## Ints1 (Integrator complex subunit 1), Mus musculus

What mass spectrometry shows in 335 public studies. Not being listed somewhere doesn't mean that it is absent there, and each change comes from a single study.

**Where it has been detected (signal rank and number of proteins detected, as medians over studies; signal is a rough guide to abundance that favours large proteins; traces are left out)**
ML-1 cells  rank 440 of 7000 (1 study)
activated CD4+ T cells  rank 410 of 4600 (2 studies, 380 to 450)
embryo head  rank 570 of 7400 (1 study)
B16-F10 cells  rank 670 of 7400 (1 study)
naive CD4+ T cells  rank 650 of 4200 (2 studies, 600 to 700)
lymph node T cells  rank 890 of 7000 (1 study)
B cells  rank 980 of 6800 (2 studies, 260 to 1700)
N9 microglia  rank 980 of 6300 (1 study)
NSC-34 cells  rank 1000 of 6300 (1 study)
spermatocytes  rank 1100 of 7000 (1 study)
MH22a cells  rank 1100 of 6300 (1 study)
Th2 cells  rank 1200 of 7200 (2 studies, 780 to 1600)
colon epithelium (Mus musculus with Citrobacter rodentium)  rank 1100 of 6300 (1 study)
embryo  rank 1100 of 5400 (2 studies, 760 to 1400)
Pfa1 embryonic fibroblasts  rank 650 of 1900 (1 study)
activated B cells  rank 1300 of 7800 (2 studies, 1200 to 1400)
somites  rank 1400 of 7500 (1 study)
anterior presomitic mesoderm  rank 1400 of 7500 (1 study)
retinal progenitor cells  rank 1100 of 4700 (1 study)
spermatogonia  rank 1300 of 5900 (2 studies, 1200 to 1400)
induced regulatory T cells  rank 1100 of 3800 (1 study)
spleen B cells  rank 1400 of 5900 (2 studies, 1200 to 1600)
head  rank 1400 of 5800 (1 study)
Th17 cells  rank 1200 of 4600 (2 studies, 470 to 2000)
cortical astrocytes  rank 1500 of 6500 (1 study)
posterior presomitic mesoderm  rank 1600 of 7400 (1 study)
round spermatids  rank 1600 of 7000 (1 study)
cerebral microvessels  rank 910 of 2300 (1 study)
neocortex  rank 1400 of 5100 (1 study)
fibroblasts  rank 1600 of 6400 (2 studies, 1300 to 1900)
Ba/F3 cells  rank 1500 of 5300 (2 studies, 1400 to 1600)
blood progenitor cells  rank 1900 of 8300 (1 study)
spinal cord stem cell cultures  rank 1500 of 4900 (1 study)
cytotoxic T cells  rank 1700 of 6600 (5 studies, 1600 to 1900)
MEF cells  rank 1600 of 5100 (1 study)
spinal cord macrophages  rank 2000 of 8400 (1 study)
spinal cord neural stem cells  rank 1700 of 5400 (1 study)
intestinal epithelial cells  rank 1900 of 7300 (1 study)
AML cells  rank 1700 of 5600 (1 study)
LLC cells  rank 1800 of 5500 (1 study)
gastruloids  rank 1700 of 5000 (1 study)
neural progenitor cells  rank 1700 of 4600 (2 studies, 1100 to 2200)
colon epithelial cells  rank 1800 of 5800 (4 studies, 860 to 2900)
neural stem cells  rank 2000 of 6500 (2 studies, 1700 to 2200)
B16 cells  rank 1800 of 5600 (1 study)
CD4+ T cells  rank 2000 of 6600 (8 studies, middle half 1500 to 2700)
MutuDC cells  rank 2000 of 6400 (1 study)
hepatoma cells  rank 2300 of 8600 (1 study)
cortical neurons (Mus musculus with West Nile virus)  rank 1800 of 4800 (1 study)
glomeruli  rank 2500 of 9700 (1 study)
distal colon  rank 2000 of 6000 (1 study)
CD8+ T cells  rank 2100 of 6700 (11 studies, middle half 1400 to 2800)
CLU177 cells  rank 1700 of 4100 (1 study)
ileum  rank 2000 of 6100 (1 study)
bone marrow pro/pre-B cells  rank 1700 of 4200 (1 study)
NIH-3T3 cells  rank 2100 of 6200 (4 studies, 380 to 2700)
podocytes  rank 2300 of 7400 (1 study)
calvarial osteoblasts  rank 1900 of 4800 (1 study)
activated splenocytes  rank 2000 of 5000 (1 study)
right ventricle  rank 2000 of 4900 (1 study)
mini-oocytes  rank 2200 of 6000 (1 study)
forebrain  rank 2500 of 7600 (1 study)
T cells  rank 2200 of 6100 (3 studies, 1000 to 2600)
proximal colon  rank 2200 of 5900 (1 study)
embryonic fibroblasts  rank 2300 of 6500 (18 studies, middle half 2100 to 3300)
cortical neurons  rank 2400 of 6900 (3 studies, 1700 to 3700)
embryonic stem cells  rank 2100 of 5200 (21 studies, middle half 1500 to 2600)
mIMCD-3 cells  rank 2100 of 5100 (2 studies, 1700 to 2400)
naive CD8+ T cells  rank 2000 of 4700 (2 studies)
hepatocytes  rank 2500 of 7100 (2 studies, 2000 to 3100)
inhibitory forebrain neurons  rank 1800 of 3800 (1 study)
ovary  rank 2500 of 6900 (2 studies, 1400 to 3600)
blood myeloid cells  rank 2400 of 6000 (1 study)
T-cell blasts  rank 2000 of 4100 (1 study)
liver endothelial cells  rank 2000 of 4100 (1 study)
MIN6 cells  rank 2900 of 8300 (1 study)
pancreatic islets  rank 2700 of 7200 (4 studies, 1200 to 3600)
marginal zone B cells  rank 2300 of 4900 (1 study)
splenic marginal zone B cells  rank 2300 of 4900 (1 study)
LM3 cells  rank 2500 of 5800 (1 study)
forearm bone  rank 2600 of 6400 (1 study)
cerebellum  rank 2300 of 5000 (2 studies, 1200 to 3400)
alveolar macrophages  rank 2100 of 4000 (1 study)
pre-B cells  rank 1800 of 3100 (1 study)
pluripotent stem cells  rank 2700 of 7000 (1 study)
RAW264.7 cells  rank 2400 of 5300 (3 studies, 2100 to 3400)
testis  rank 2700 of 6600 (6 studies, 630 to 4200)
bone marrow-derived macrophages  rank 2800 of 7100 (4 studies, 1300 to 4000)
spleen  rank 3000 of 7800 (8 studies, middle half 2200 to 3400)
E0771 cells  rank 2600 of 6000 (1 study)
intestinal crypts  rank 2100 of 3800 (2 studies, 1800 to 2300)
skin fibroblasts  rank 2500 of 5400 (1 study)
adipose tissue  rank 2700 of 6500 (1 study)
kidney medullary cells  rank 2200 of 4200 (1 study)
retina  rank 2800 of 6700 (4 studies, 1900 to 3600)
primary myoblasts  rank 2400 of 5000 (2 studies, 1400 to 3400)
pelvis  rank 2700 of 6100 (1 study)
natural killer cells  rank 2400 of 4600 (1 study)
bone marrow neutrophils  rank 2300 of 4200 (1 study)
C2C12 cells  rank 2700 of 6100 (2 studies, 2300 to 3200)
Paneth cells (Mus musculus with Salmonella enterica)  rank 2400 of 4600 (1 study)
γδT17 cells  rank 2800 of 6100 (1 study)
femur  rank 2800 of 6200 (1 study)
Paneth cells  rank 2400 of 4600 (1 study)
Neuro-2a cells  rank 3100 of 7200 (2 studies, 2700 to 3500)
immortalized macrophages  rank 2600 of 4900 (1 study)
bEnd.3 cells  rank 2700 of 5300 (2 studies, 2300 to 3000)
lineage-negative bone marrow cells  rank 2300 of 4000 (1 study)
preosteoclasts  rank 2800 of 5600 (1 study)
muscle stem cells  rank 2900 of 5900 (2 studies, 2100 to 3700)
intestinal organoids  rank 2700 of 5300 (2 studies)
AML12 cells  rank 2900 of 5800 (2 studies, 2500 to 3200)
CGR8 cells  rank 2900 of 6000 (1 study)
lung tumor  rank 2700 of 5000 (2 studies, 1900 to 3500)
cardiac outflow tract  rank 3000 of 6200 (1 study)
kidney  rank 2900 of 5800 (14 studies, middle half 2500 to 3700)
Y1 cells  rank 2300 of 3400 (1 study)
submandibular gland  rank 2300 of 3600 (1 study)
tendon  rank 2300 of 3600 (1 study)
microglia  rank 3300 of 7000 (5 studies, 1600 to 4300)
preCFU-E bone marrow progenitors  rank 2600 of 4400 (1 study)
Hepa 1-6 cells  rank 3400 of 7800 (1 study)
hematopoietic progenitor cells  rank 3200 of 6600 (1 study)
thymus  rank 3500 of 7900 (2 studies, 2900 to 4100)
mesangial cells  rank 2300 of 3500 (1 study)
forebrain excitatory neurons  rank 2700 of 4700 (1 study)
paw skin  rank 3400 of 6900 (2 studies, 2300 to 4400)
blood basophils  rank 2500 of 3700 (1 study)
liver  rank 3300 of 6400 (26 studies, middle half 2800 to 4000)
J774A.1 cells  rank 3200 of 5900 (1 study)
primary neurons  rank 4000 of 9200 (1 study)
Pfa1 cells  rank 2600 of 4100 (1 study)
striatum  rank 3600 of 7700 (2 studies, 2900 to 4300)
preMegE bone marrow progenitors  rank 2700 of 4200 (1 study)
liver sinusoidal endothelial cells  rank 3400 of 6500 (1 study)
colon (Mus musculus with Citrobacter rodentium)  rank 2900 of 4700 (1 study)
bone marrow monocytes  rank 2700 of 4100 (1 study)
cancer-associated fibroblasts  rank 3100 of 5500 (1 study)
neural retina  rank 3300 of 6200 (2 studies, 3300 to 3400)
bone marrow  rank 3700 of 7600 (2 studies, 2900 to 4500)
embryonic cerebral cortex  rank 3300 of 6200 (2 studies, 3100 to 3500)
calvaria  rank 2900 of 4600 (1 study)
colon  rank 3800 of 8200 (4 studies, 2900 to 4700)
IMG microglial cells  rank 3800 of 7700 (2 studies, 3600 to 3900)
lung adenocarcinoma cells  rank 3200 of 5500 (1 study)
dorsal root ganglion  rank 4000 of 8800 (2 studies, 3600 to 4400)
cortical GFP-negative cells  rank 3000 of 4700 (1 study)
pancreatic epithelial cells  rank 3200 of 5400 (1 study)
hippocampus  rank 3800 of 7700 (3 studies, 3400 to 5100)
glomerular endothelial cells  rank 2800 of 4000 (1 study)
blastocyst  rank 2900 of 4400 (3 studies, 2700 to 3300)
tenocytes  rank 3500 of 6200 (1 study)
iKras PDAC cells  rank 3200 of 5100 (1 study)
lung  rank 3700 of 7000 (9 studies, middle half 3300 to 4100)
brain  rank 3900 of 7700 (8 studies, middle half 3500 to 4600)
lung neutrophils  rank 2900 of 4200 (1 study)
lung fibroblasts  rank 3700 of 7100 (1 study)
kidney glomerulus  rank 4200 of 8800 (1 study)
glomerulus  rank 3900 of 7200 (2 studies, 3200 to 4600)
BMA3.1A7 cells  rank 3400 of 5500 (1 study)
pancreatic cancer cells  rank 3900 of 7100 (1 study)
stomach  rank 4100 of 7700 (2 studies, 3900 to 4200)
bone marrow inflammatory monocytes  rank 3800 of 6700 (1 study)
macrophages  rank 3400 of 5500 (2 studies, 3300 to 3500)
Hoxb8 progenitor cells  rank 3200 of 4800 (1 study)
cerebral cortex  rank 3800 of 6800 (2 studies, 2700 to 4900)
immortalized bone marrow-derived macrophages  rank 3400 of 5100 (3 studies, 2100 to 3500)
intestine  rank 4200 of 7800 (2 studies, 3400 to 5000)
pancreatic cancer organoids  rank 3500 of 5100 (1 study)
mast cells  rank 4000 of 6600 (1 study)
heart  rank 4100 of 6800 (2 studies, 3700 to 4500)
brain endothelial cells  rank 4300 of 7200 (1 study)
small cell lung cancer cells  rank 3900 of 5700 (1 study)
BV-2 cells  rank 4100 of 6200 (3 studies, 4100 to 4700)
large intestine  rank 4600 of 7300 (1 study)
astrocytes  rank 4400 of 6800 (2 studies, 4100 to 4700)
hippocampal neurons  rank 4600 of 7300 (2 studies)
pancreas  rank 4600 of 7000 (3 studies, 1000 to 4800)
cultured microglia  rank 4700 of 7000 (1 study)
thoracic aorta  rank 5000 of 7900 (1 study)
cortex  rank 4600 of 6700 (1 study)
gonadal white adipocytes  rank 5000 of 7600 (1 study)
subcutaneous adipose tissue  rank 5600 of 8700 (1 study)
visceral adipose tissue  rank 5600 of 8700 (1 study)

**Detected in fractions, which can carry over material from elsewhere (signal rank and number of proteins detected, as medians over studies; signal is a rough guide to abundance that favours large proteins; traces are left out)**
forebrain excitatory neurons, nucleus  rank 270 of 2100 (1 study)
C2C12 cells, nucleus  rank 510 of 5800 (1 study)
liver, pericentric heterochromatin  rank 400 of 2100 (1 study)
embryonic stem cells, nuclear extract  rank 520 of 3200 (2 studies, 270 to 780)
neocortex, polysomes  rank 430 of 2000 (1 study)
early differentiated embryonic stem cells, chromatin  rank 640 of 4200 (1 study)
neocortex, 80S ribosomes  rank 480 of 2200 (1 study)
embryonic stem cells, chromatin  rank 660 of 3900 (4 studies, 460 to 1500)
epiblast stem cells, chromatin  rank 690 of 4000 (1 study)
liver, nucleus  rank 580 of 2800 (1 study)
brain, pericentric heterochromatin  rank 610 of 2800 (1 study)
pluripotent stem cells, chromatin  rank 860 of 5600 (1 study)
embryonic fibroblasts, chromatin gradient fraction 2  rank 560 of 1900 (1 study)
stem cells, chromatin  rank 1100 of 4600 (1 study)
embryonic stem cells, nucleus  rank 1200 of 5400 (2 studies, 590 to 1900)
pancreas, soluble fraction  rank 1100 of 4000 (1 study)
bone marrow, membranes  rank 2300 of 8500 (1 study)

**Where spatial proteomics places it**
nucleus, non-chromatin  E14TG2a cells
nucleus, including nuclear pore complex  cortical neurons

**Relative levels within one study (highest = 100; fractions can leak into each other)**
dorsal root ganglion 100, paw skin 63, dorsal spinal cord 25
fractions of neural stem cells: nucleus 100, whole 40, cytosol 24
fractions of 4T1 cells: small extracellular vesicles 100, motile vesicles 58, blebbisomes 27, large extracellular vesicles 26, down to 2800 g pellet 16

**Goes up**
blastocyst vs full-grown oocyte, in blastocysts from C57BL/6J female x PWK/PhJ male mice, cultured in vitro from 8-cell embryos vs full-grown oocytes of C57BL/6J female mice: quantified only in Blastocyst (n=2)
wild-type C. rodentium-attached cells (6 dpi) vs uninfected, in EpCAM+ colonic epithelial cells sorted from distal colon of C57BL/6 mice: 1.4x (n=3)
CRM12 C. rodentium-attached cells (6 dpi) vs uninfected, in EpCAM+ colonic epithelial cells sorted from distal colon of C57BL/6 mice: 1.4x (n=3)
cycloheximide (9 h) vs untreated (9 h), in cultured early preimplantation embryos of mice: 2.3x (n=2)
LPS (24 h) vs untreated, in MARCKS knockout cells, in immortalized mouse macrophages with CRISPR MARCKS knockout: 1.7x (n=3)
HCC recurrence vs no recurrence, in distant normal liver tissue of mice with hepatocellular carcinoma: 2.1x (n=7)
APP NL-G-F knock-in vs wild type, 12 months old, in CD11b-positive microglia isolated from cerebrum of mice: 2x (n=3)
4F mini-oocytes (day 21) vs in vivo fully grown oocytes, in oocyte-like cells (mini-oocytes) induced in culture from mouse embryonic stem cells vs fully grown oocytes collected from ovaries of mice: 5.2x (n=3)
8F mini-oocytes (day 21) vs in vivo fully grown oocytes, in oocyte-like cells (mini-oocytes) induced in culture from mouse embryonic stem cells vs fully grown oocytes collected from ovaries of mice: 4.1x (n=3)
Pkp2 conditional knockout vs control, in right ventricle of mice: 1.6x (n=5)

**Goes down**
Compound 27 Elovl1 inhibitor (5 days) vs vehicle, in cytoplasmic fraction of bone marrow cells from INR leukemic mice co-cultured with bone marrow endothelial cells: 1.8x (n=3)
4 weeks vs 1 week of age, in brain of C57BL/6J mice: 1.7x (n=9)
ZNG1 mutant vs wild type, both with Beng50, in cultured mouse cells with mutant ZNG1 vs cultured mouse cells with wild-type ZNG1: 1.6x (n=4)
day 4 neutrophils vs day 0 progenitors, control cells, in neutrophils differentiated from mouse Hoxb8 cells for 4 days vs mouse Hoxb8 cell-derived progenitors, before differentiation: 1.6x (n=3)
high-fat diet-induced obesity vs chow-fed control, in inguinal white adipose tissue of adult male C57BL/6J mice: 1.7x (n=5)
differentiated enterocyte-like state (Wnt inhibition with IWP-2) vs crypt-like state (Wnt stimulation with CHIR99021), in mini-gut organoids grown from mouse Lgr5+ intestinal stem cells in Matrigel: 1.7x (n=3)
differentiated (Wnt inhibition, IWP-2) vs crypt-like (Wnt stimulation, CHIR99021), in mini-gut organoids grown in Matrigel from mouse Lgr5+ intestinal stem cells: 1.8x (n=3)
4 weeks vs 1 week of age, in kidney of C57BL/6J mice: 2.2x (n=10)
Slc33a1 knockout with empty vector vs Slc33a1 cDNA add-back, in Slc33a1 knockout KPK mouse lung cancer cells: 1.4x (n=3)
4 weeks vs 1 week of age, in liver of C57BL/6J mice: 1.6x (n=10)
IL-4 vs untreated, in cultured primary mouse mast cells: 1.6x (n=4)
IgE and IL-4 vs untreated, in cultured primary mouse mast cells: 2.3x (n=4)
IL-4 and IL-33 vs untreated, in cultured primary mouse mast cells: 1.7x (n=4)
IgE, IL-4 and IL-33 vs untreated, in cultured primary mouse mast cells: 1.7x (n=4)
postnatal day 5 vs day 2, in oocytes isolated from mouse ovaries: 2x (n=6)
beta-cell Vps41 knockout vs floxed control, in pancreatic islets of female mice: 1.6x (n=3)

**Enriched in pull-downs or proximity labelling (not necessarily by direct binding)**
HA-IKZF1 wild-type pull-down vs control cells pull-down, in anti-HA pull-downs from mouse B3 pre-B cells: 13x (n=3)
TAF3 reader-BASU pull-down vs nuclear BASU alone, in streptavidin pull-downs of nuclear lysates from mouse embryonic stem cells expressing BASU-tagged constructs: 2.6x (n=4)
Flag-SUZ12-L pull-down vs untagged Suz12 knockout, in anti-FLAG pull-downs from nuclear extracts of mouse embryonic stem cells: quantified only in SUZ12-L rescue (n=3)

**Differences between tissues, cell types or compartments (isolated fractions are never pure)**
brain capillary fraction vs whole brain lysate, in Mus musculus: 1.9x higher (n=4)
cerebellum vs frontal cortex, in Mus musculus: 1.5x higher (n=8)
GFP-positive interneurons vs GFP-negative cells, both sham, in Mus musculus: 3x higher (n=6)
dorsal spinal cord vs dorsal root ganglia, in Mus musculus: 3.9x lower (n=6)
villi vs crypts, both pair-fed, in Mus musculus: 1.5x lower (n=7)
kidney vs liver, ZT4, in Mus musculus nuclear extract: 2.5x lower (n=3)
kidney vs liver, ZT7, in Mus musculus nuclear extract: 2.2x lower (n=3)
lung vs liver, ZT7, in Mus musculus nuclear extract: 2.8x lower (n=3)
nucleus vs whole cell input, in mouse neural stem cells: 2.5x higher (n=4)
nucleus vs cytosol, in mouse neural stem cells: 3.9x higher (n=4)
TIS vs parental cell lysate, in Mus musculus T-cell blasts: 17x lower (n=3)
exosomes vs parental cell lysate, in Mus musculus T-cell blasts: 37x lower (n=3)

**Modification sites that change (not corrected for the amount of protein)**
S104 phosphorylation (Q6P4S8): chronic insulin vs untreated, both insulin-stimulated, in mouse 3T3-L1 adipocytes differentiated in culture: 1.6x lower (n=4)
S104 phosphorylation (Q6P4S8): JAK2 V617F vs wild-type JAK2, both untreated, in mouse Ba/F3 pro-B cells expressing JAK2: 2x lower (n=4)
S104 phosphorylation (Q6P4S8): quizartinib (24 h) vs untreated, in mouse Ba/F3 cells expressing FLT3-ITD with the insertion in the juxtamembrane domain: 2x higher (n=4)
S104 phosphorylation (Q6P4S8): HBSS starvation (1 h) vs fed DMEM, in ULK1-re-expressing cells, in ULK1/ULK2 double knockout mouse embryonic fibroblasts: 1.6x higher (n=5)
S104 phosphorylation (Q6P4S8): 1 h of epiblast-like cell induction vs untreated, in mouse embryonic stem cells (E14TG2a) differentiated towards epiblast-like cells: 3.3x lower (n=4)
S104 phosphorylation (Q6P4S8): 24 h of epiblast-like cell induction vs untreated, in mouse embryonic stem cells (E14TG2a) differentiated towards epiblast-like cells: 2.8x lower (n=4)
S104 phosphorylation (Q6P4S8): 72 h of epiblast-like cell induction vs untreated, in mouse embryonic stem cells (E14TG2a) differentiated towards epiblast-like cells: 2x lower (n=4)
S13 phosphorylation (Q6P4S8): norepinephrine (30 min) vs untreated, in isolated pancreatic islets of mice: 1.8x lower (n=3)
S1320 phosphorylation (Q6P4S8): chronic insulin vs untreated, both insulin-stimulated, in mouse 3T3-L1 adipocytes differentiated in culture: 3x lower (n=4)
S1320 phosphorylation (Q6P4S8): TNF vs untreated, both insulin-stimulated, in mouse 3T3-L1 adipocytes differentiated in culture: 1.6x lower (n=4)
S1320 phosphorylation (Q6P4S8): JAK2 V617F vs wild-type JAK2, both untreated, in mouse Ba/F3 pro-B cells expressing JAK2: 1.6x higher (n=4)
S1320 phosphorylation (Q6P4S8): pilocarpine-induced status epilepticus vs mock treatment, both 4 h after, diazepam given to both, in hippocampus of adult male C57BL/6N mice: 2x higher (n=4)
S1320 phosphorylation (Q6P4S8): pilocarpine-induced status epilepticus vs mock treatment, both 24 h after, diazepam given to both, in hippocampus of adult male C57BL/6N mice: 1.4x higher (n=4)
S1320 phosphorylation (Q6P4S8): day 3 vs day 1 after plating, Erk1 R84H, in mouse NIH3T3 cell clones stably expressing human Erk1: 2.9x higher (n=3)
S1328 phosphorylation (Q6P4S8): BCNU and auranofin (2 h) vs untreated, both stimulated with insulin, in 3T3-L1 adipocytes differentiated in culture from fibroblasts: 1.8x higher (n=4)
S1328 phosphorylation (Q6P4S8): insulin stimulation vs no insulin, both untreated, in 3T3-L1 adipocytes differentiated in culture from fibroblasts: 2.4x lower (n=4)
S1329 phosphorylation (Q6P4S8): chronic insulin vs untreated, both insulin-stimulated, in mouse 3T3-L1 adipocytes differentiated in culture: 2x lower (n=4)
S1329 phosphorylation (Q6P4S8): TNF vs untreated, both insulin-stimulated, in mouse 3T3-L1 adipocytes differentiated in culture: 1.6x lower (n=4)
S1329 phosphorylation (Q6P4S8): HBSS starvation (1 h) vs fed DMEM, in ULK1-re-expressing cells, in ULK1/ULK2 double knockout mouse embryonic fibroblasts: 1.7x higher (n=5)
S1329 phosphorylation (Q6P4S8): 4OHT induction of cRAF-ErT2 (2 h) vs non-induced, both with DMSO, in Erk1-knockout, Erk2-null mouse embryonic stem cells expressing analogue-sensitive Erk2 Q103A and inducible cRAF-ErT2: 1.6x lower (n=3)
S1329 phosphorylation (Q6P4S8): 1-NM-PP1 vs DMSO pretreatment, both with 4OHT induction, in Erk1-knockout, Erk2-null mouse embryonic stem cells expressing analogue-sensitive Erk2 Q103A and inducible cRAF-ErT2: 1.6x higher (n=3)
S1329 phosphorylation (Q6P4S8): pilocarpine-induced status epilepticus vs mock treatment, both 4 h after, diazepam given to both, in hippocampus of adult male C57BL/6N mice: 2x lower (n=4)
S1329 phosphorylation (Q6P4S8): pilocarpine-induced status epilepticus vs mock treatment, both 24 h after, diazepam given to both, in hippocampus of adult male C57BL/6N mice: 2x lower (n=4)
S1329 phosphorylation (Q6P4S8): 32 °C vs 37 °C, both in 350 mOsm/l medium, in quiescent primary lung fibroblasts from mice, grown to confluence in culture: 1.8x higher (n=2)
S307 phosphorylation (Q6P4S8): Ybx1 shRNA knockdown vs non-targeting shRNA, in mouse Ba/F3 pro-B cells expressing JAK2 V617F: 1.7x lower (n=4)
S307 phosphorylation (Q6P4S8): quizartinib (24 h) vs untreated, in mouse Ba/F3 cells expressing FLT3-ITD with the insertion in the juxtamembrane domain: 1.6x higher (n=4)
T83 phosphorylation (Q6P4S8): 4OHT induction of cRAF-ErT2 (2 h) vs non-induced, both with DMSO, in Erk1-knockout, Erk2-null mouse embryonic stem cells expressing analogue-sensitive Erk2 Q103A and inducible cRAF-ErT2: 1.6x lower (n=3)
T83 phosphorylation (Q6P4S8): pilocarpine-induced status epilepticus vs mock treatment, both 4 h after, diazepam given to both, in hippocampus of adult male C57BL/6N mice: 1.4x lower (n=4)